# VPH1 (V-type proton ATPase subunit a), Candida albicans

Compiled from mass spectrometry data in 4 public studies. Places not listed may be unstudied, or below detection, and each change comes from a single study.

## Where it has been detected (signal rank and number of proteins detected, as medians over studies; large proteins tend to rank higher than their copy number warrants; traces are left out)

cultured cells; no. 1000 of 3800 (2 studies, 780 to 1300)
bone marrow-derived macrophages (Mus musculus with Candida albicans); no. 3300 of 9300 (1 study)

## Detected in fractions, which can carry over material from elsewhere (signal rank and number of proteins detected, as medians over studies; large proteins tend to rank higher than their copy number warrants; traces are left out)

cultured cells, mitochondria; no. 220 of 2000 (1 study)